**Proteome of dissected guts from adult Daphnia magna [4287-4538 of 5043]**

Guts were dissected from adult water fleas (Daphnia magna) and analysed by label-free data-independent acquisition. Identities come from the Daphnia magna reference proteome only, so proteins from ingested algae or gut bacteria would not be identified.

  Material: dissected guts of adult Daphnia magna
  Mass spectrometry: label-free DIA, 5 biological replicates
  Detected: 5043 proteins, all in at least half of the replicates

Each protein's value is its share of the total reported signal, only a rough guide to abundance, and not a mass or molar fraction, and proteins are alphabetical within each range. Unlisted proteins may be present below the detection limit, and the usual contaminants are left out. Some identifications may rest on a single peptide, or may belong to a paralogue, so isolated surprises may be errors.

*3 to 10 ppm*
  APZ42_000691 – Uncharacterized protein
  APZ42_000850 – Calcium-transporting ATPase
  APZ42_000871 – Rho-associated protein kinase 2
  APZ42_000989 – Calcium-transporting ATPase
  APZ42_001132 – Endocuticle structural glycoprotein SgAbd-1
  APZ42_001307 – Uncharacterized protein
  APZ42_001380 – HECT-type E3 ubiquitin transferase
  APZ42_001603 – DNA-directed RNA polymerase
  APZ42_001670 – Uncharacterized protein
  APZ42_001809 – Glyceraldehyde-3-phosphate dehydrogenase
  APZ42_002130 – 39S ribosomal protein L9
  APZ42_002136 – Uncharacterized protein
  APZ42_003656 – Putative Survival motor neuron protein
  APZ42_003727 – Uncharacterized protein
  APZ42_004381 – Tetraspanin
  APZ42_006558 – Uncharacterized protein
  APZ42_007145 – IRK_C domain-containing protein
  APZ42_007841 – Vacuolar protein sorting-associated protein 62
  APZ42_007892 – HECT-type E3 ubiquitin transferase
  APZ42_007965 – Uncharacterized protein
  APZ42_008509 – Putative Tetraspanin
  APZ42_010855 – Rab3 GTPase-activating protein catalytic subunit
  APZ42_010898 – 28S ribosomal protein S17, mitochondrial
  APZ42_011035 – Ubiquitin carboxyl-terminal hydrolase
  APZ42_011171 – Spastin
  APZ42_011191 – Non-specific protein-tyrosine kinase
  APZ42_011197 – Kelch-like protein diablo
  APZ42_011346 – Macrophage erythroblast attacher
  APZ42_011510 – UBA domain-containing protein
  APZ42_011690 – FAM8A1 protein
  APZ42_011713 – Importin-13
  APZ42_011852 – Amphiphysin
  APZ42_011964 – Rabankyrin-5
  APZ42_012097 – Growth hormone-regulated TBC protein 1-A
  APZ42_012128 – VWFD domain-containing protein
  APZ42_012133 – MOB kinase activator
  APZ42_012385 – 8-oxo-dGDP phosphatase NUDT18
  APZ42_012386 – Gamma-tubulin complex component
  APZ42_012479 – 3-oxo-5-alpha-steroid 4-dehydrogenase (NADP(+))
  APZ42_012631 – RNA-directed DNA polymerase
  APZ42_012703 – Transcription initiation factor TFIID subunit 5
  APZ42_012799 – Anaphase-promoting complex subunit 2
  APZ42_012804 – CDP-diacylglycerol--glycerol-3-phosphate 3-phosphatidyltransferase
  APZ42_012880 – Zinc finger protein 330
  APZ42_013125 – Calcium permeable stress-gated cation channel 1
  APZ42_013136 – Uncharacterized protein
  APZ42_013401 – Putative Complement component C1q receptor
  APZ42_013402 – Putative MAM domain-containing glycosylphosphatidylinositol anchor protein
  APZ42_013692 – Lysosomal-associated transmembrane protein 4A
  APZ42_013971 – Uncharacterized protein
  APZ42_014002 – Protein FAM46A
  APZ42_014102 – Mannanase
  APZ42_014132 – Phosphate transporter
  APZ42_014641 – Uncharacterized protein
  APZ42_014693 – Dedicator of cytokinesis protein
  APZ42_014773 – T-cell immunomodulatory protein
  APZ42_014835 – GPI ethanolamine phosphate transferase 1
  APZ42_014948 – Putative Pumilio
  APZ42_015021 – Cytoplasmic tRNA 2-thiolation protein 2
  APZ42_015084 – THAP domain-containing protein 3
  APZ42_015153 – tRNA (guanine(26)-N(2))-dimethyltransferase
  APZ42_015388 – General transcription and DNA repair factor IIH helicase subunit XPB
  APZ42_015546 – Armadillo repeat-containing protein 8
  APZ42_015614 – Tyrosine-protein phosphatase non-receptor type 12
  APZ42_015623 – Diacylglycerol kinase
  APZ42_015906 – Serine hydrolase
  APZ42_016003 – Dysbindin
  APZ42_016012 – Protein kinase domain-containing protein
  APZ42_016447 – Insulin receptor substrate 1
  APZ42_017198 – Nuclear valosin-containing protein
  APZ42_017210 – Sulfotransferase family cytosolic 1B member
  APZ42_017228 – Chitin-binding type-2 domain-containing protein
  APZ42_017271 – Kidney mitochondrial carrier protein 1
  APZ42_017320 – Putative ATP-dependent RNA helicase spindle-E
  APZ42_017416 – Coiled-coil domain-containing protein
  APZ42_017616 – Putative Transportin-3
  APZ42_017651 – SECA_MOTOR_DEAD domain-containing protein
  APZ42_017727 – Modulator of nongenomic actions of the estrogen receptor
  APZ42_017817 – alpha-1,2-Mannosidase
  APZ42_017892 – Peptidase S1 domain-containing protein
  APZ42_018004 – RIC3 domain-containing protein
  APZ42_018071 – Putative Transcription factor ETV7
  APZ42_018133 – Nuclear RNA export factor 1
  APZ42_018204 – PH domain-containing protein
  APZ42_018309 – SID1 transmembrane family member
  APZ42_018431 – Prolyl-tRNA synthetase
  APZ42_018489 – Diacylglycerol kinase
  APZ42_018559 – Uncharacterized protein
  APZ42_018621 – Zinc finger and BTB domain-containing protein
  APZ42_018917 – Non-specific serine/threonine protein kinase
  APZ42_019264 – Mortality factor 4 1-like protein
  APZ42_019523 – Polyglutamine tract-binding protein 1
  APZ42_019588 – DnaJ subfamily C member
  APZ42_019639 – Double oxidase: two peroxidase domains
  APZ42_019693 – Uncharacterized protein
  APZ42_019815 – Sugar kinase yeiC-like protein
  APZ42_019816 – Putative Sarcomere length short
  APZ42_019852 – SH3 domain-binding protein
  APZ42_019970 – Palmitoyltransferase
  APZ42_020115 – Rab5 GDP/GTP exchange factor
  APZ42_020285 – Xenotropic and polytropic retrovirus receptor
  APZ42_020287 – Cysteine desulfurase, mitochondrial
  APZ42_020327 – COMM domain-containing protein 3
  APZ42_020413 – Lethalmalignant brain tumor protein 3
  APZ42_020473 – UPF0547 protein
  APZ42_020505 – RILP protein
  APZ42_020660 – Cyclic nucleotide phosphodiesterase catalytic domain-containing protein
  APZ42_020703 – Protein strawberry notch
  APZ42_020744 – MYND-type domain-containing protein
  APZ42_020761 – Ribosomal RNA small subunit methyltransferase NEP1
  APZ42_020767 – Lipoma preferred partner/lpp-like protein
  APZ42_020787 – Putative NF-X1-type zinc finger protein NFXL1
  APZ42_020790 – Neurofibromin
  APZ42_020986 – AMMECR1 protein
  APZ42_021101 – Polyhydroxybutyrate depolymerase
  APZ42_021131 – Cysteine protease
  APZ42_021180 – Down Syndrome critical region protein 3 protein
  APZ42_021222 – 28S ribosomal protein S18c
  APZ42_021256 – Sec1 family domain-containing protein
  APZ42_021349 – Paired amphipathic helix protein Sin3b
  APZ42_021415 – Putative EKC/KEOPS complex subunit LAGE3
  APZ42_021417 – ORM1 1-like protein
  APZ42_021472 – Regulatory-associated protein of mTOR
  APZ42_021487 – Mid1-interacting protein
  APZ42_021544 – Guanylate cyclase
  APZ42_021568 – Putative DNAation factor-related protein 1
  APZ42_021632 – Cleavage and polyadenylation specificity factor subunit
  APZ42_021649 – Uncharacterized protein
  APZ42_021657 – Ferric-chelate reductase 1
  APZ42_021684 – Structural maintenance of chromosomes protein
  APZ42_021691 – Interleukin enhancer-binding factor
  APZ42_021802 – Tumor suppressor candidate 2
  APZ42_021805 – WD repeat-containing protein 26
  APZ42_021810 – Putative CLK4-associating serine/arginine rich protein
  APZ42_022119 – Uncharacterized protein
  APZ42_022231 – CortBP2 domain-containing protein
  APZ42_022374 – Chitin-binding type-2 domain-containing protein
  APZ42_022469 – 39S ribosomal protein L23, mitochondrial
  APZ42_022577 – Ribosomal RNA-processing protein 7 A
  APZ42_022687 – Dual specificity mitogen-activated protein kinase kinase
  APZ42_022758 – WAS family protein
  APZ42_023015 – Parathion hydrolase-related protein
  APZ42_023094 – Division abnormally delayed protein
  APZ42_023368 – RNA polymerase II elongation factor ELL-like protein
  APZ42_023484 – Adenosylmethionine decarboxylase
  APZ42_023489 – Helicase senataxin
  APZ42_023491 – Microfibrillar-associated protein 1
  APZ42_023537 – Methyltransferase-like protein
  APZ42_023714 – DNA-binding protein SMUBP-2
  APZ42_023768 – Pantothenate kinase 4
  APZ42_024075 – Nuclear speckle splicing regulatory protein
  APZ42_024214 – non-specific serine/threonine protein kinase
  APZ42_024251 – NACHT domain-containing protein
  APZ42_024486 – Putative Inactivation-no-after-potential D protein
  APZ42_024600 – Peroxidasin
  APZ42_024661 – RNA pseudouridylate synthase domain-containing protein 2
  APZ42_024805 – Putative Cilia-and flagella-associated protein 52
  APZ42_024986 – Cyclic AMP-responsive element-binding protein
  APZ42_025178 – Ubiquitin carboxyl-terminal hydrolase 1
  APZ42_025203 – Lysine methyltransferase METTL21D
  APZ42_025323 – Moesin/ezrin/radixin homolog 1
  APZ42_025360 – Leucine-rich repeat and calponin domain-containing protein
  APZ42_025540 – Valyl-tRNA synthetase
  APZ42_025589 – PDZ domain-containing protein
  APZ42_025681 – Tyrosine-protein kinase
  APZ42_025687 – Fat cadherin-related tumor suppressor
  APZ42_025708 – Structural maintenance of chromosomes protein
  APZ42_025788 – GTPase-activating protein and VPS9 domain-containing protein 1
  APZ42_025810 – Polynucleotide 5'-hydroxyl-kinase NOL9
  APZ42_026292 – DnaJ subfamily B member
  APZ42_026326 – Rho GTPase-activating 92B-like protein
  APZ42_026399 – Atherin-like protein
  APZ42_026406 – Nucleoporin 154kD, isoform A
  APZ42_026506 – DUF5077 domain-containing protein
  APZ42_026551 – YDG domain-containing protein
  APZ42_026776 – Protein arginine N-methyltransferase
  APZ42_026852 – alpha-1,2-Mannosidase
  APZ42_027037 – PRL-1 phosphatase
  APZ42_027204 – Sodium/hydrogen exchanger
  APZ42_027253 – Neural/ectodermal development factor IMP-L2
  APZ42_027372 – Calpain-7
  APZ42_027437 – LanC 3-like protein
  APZ42_027467 – Brain chitinase and chia
  APZ42_027476 – Putative Blistery
  APZ42_028247 – Arf-GAP domain and FG repeat-containing 1-like protein
  APZ42_028432 – Neogenin
  APZ42_028522 – Putative SWI/SNF-related matrix-associated actin-dependent regulator chromatin subfamily E member
  APZ42_028563 – Intraflagellar transport protein 74
  APZ42_028678 – Dehydrogenase/reductase SDR family member 7C-B
  APZ42_028700 – Mitogen-activated protein kinase kinase kinase kinase
  APZ42_028790 – Uncharacterized protein
  APZ42_029459 – Transcription factor E2F4
  APZ42_029494 – Major facilitator superfamily transporter 3
  APZ42_029764 – F-box/WD repeat-containing protein 1A
  APZ42_029770 – High mobility group protein 20A
  APZ42_029821 – Pre-mRNA-splicing factor CWC22
  APZ42_030023 – Protein kinase domain-containing protein
  APZ42_030162 – Choline/ethanolaminephosphotransferase 1
  APZ42_030244 – Leucine-rich repeat-containing protein 16A
  APZ42_030306 – Groucho-like protein
  APZ42_030379 – CAP-Gly domain-containing protein
  APZ42_030426 – Putative Leucine-rich repeat-containing protein 16A
  APZ42_030524 – 3'-5' exoribonuclease
  APZ42_030573 – Sugar transporter
  APZ42_030623 – Uncharacterized protein
  APZ42_030753 – Poly [ADP-ribose] polymerase
  APZ42_030858 – DUF4590 domain-containing protein
  APZ42_030864 – C-type lectin domain-containing protein
  APZ42_031017 – Major facilitator superfamily domain-containing protein
  APZ42_031073 – Putative Double-stranded RNA-binding protein Staufen
  APZ42_031266 – Chromodomain-Helicase-DNA-binding protein 1
  APZ42_031344 – Leucine Rich repeats (2 copies) domain-containing protein
  APZ42_031353 – RT_RNaseH_2 domain-containing protein
  APZ42_031384 – Farnesyl pyrophosphate synthase
  APZ42_031506 – Uncharacterized protein
  APZ42_031585 – Membralin
  APZ42_031670 – Guanine deaminase
  APZ42_031696 – Wrapper
  APZ42_031731 – Angiopoietin-2
  APZ42_031935 – Secreted protein
  APZ42_032313 – ATP-dependent RNA Helicase DHX35
  APZ42_032373 – B-box type zinc finger protein ncl-1
  APZ42_032636 – Seipin
  APZ42_032638 – Uncharacterized protein
  APZ42_032643 – Putative Tyrosyl-DNA phosphodiesterase
  APZ42_032741 – Kinesin-like protein
  APZ42_032775 – Methylosome protein 50
  APZ42_032793 – Steroid receptor RNA activator
  APZ42_032955 – Ig-like domain-containing protein
  APZ42_033095 – HMG domain-containing protein
  APZ42_033416 – Serine/threonine-protein kinase ULK3
  APZ42_033839 – POC1 centriolar protein B
  APZ42_033878 – Dynein light chain roadblock
  APZ42_034086 – Uncharacterized protein
  APZ42_034119 – Non-specific serine/threonine protein kinase
  APZ42_034489 – Torsin-1A-interacting protein
  dmag-Hb4 – 2-domain hemoglobin
  dmagvtg2 – Superoxide dismutase
  EOG090X014G – Kinesin-like protein
  EOG090X0615 – 40S ribosomal protein S4
  EOG090X06BA – Ankyrin repeat and MYND domain-containing protein 2
  EOG090X07N9 – GlcNAc-1-P transferase
  EOG090X080D – Cyclin-H
  EOG090X083V – EOG090X083V
  EOG090X08JJ – EOG090X08JJ
  EOG090X09Q6 – EOG090X09Q6
  EOG090X09RW – Eukaryotic translation initiation factor 2 subunit 1
  EOG090X0A16 – Queuosine salvage protein
  EOG090X0D9B – EOG090X0D9B
  EOG090X0EO1 – EOG090X0EO1
  EOG090X0L4K – DNA-directed RNA polymerase II subunit RPB11
  EOG090X0LUS – Down-regulator of transcription 1